## TG 18:2_35:0

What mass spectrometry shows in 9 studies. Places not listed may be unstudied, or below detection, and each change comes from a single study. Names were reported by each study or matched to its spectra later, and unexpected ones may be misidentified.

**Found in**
• blood plasma (Homo sapiens)	3 studies
• blood serum (Homo sapiens)	1 study
• umbilical cord blood plasma (Homo sapiens)	1 study
• MCF-7 cells (Homo sapiens)	1 study
• T-47D cells (Homo sapiens)	1 study
• A549 cells (Homo sapiens)	1 study
• liver (Mus musculus)	1 study

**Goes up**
• TLR3 ligand (48 h) vs no ligand, both preloaded with acetylated LDL — bone marrow-derived macrophages from male C57BL/6J mice — 2.9× (n=4)
• TLR4 ligand (48 h) vs no ligand, both preloaded with acetylated LDL — bone marrow-derived macrophages from male C57BL/6J mice — 4.1× (n=4)
• TLR7 ligand (48 h) vs no ligand, both preloaded with acetylated LDL — bone marrow-derived macrophages from male C57BL/6J mice — 3.4× (n=4)

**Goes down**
• palbociclib (200 nM, 7 days) vs DMSO — human MCF-7 breast cancer cells — 1.6× (n=4)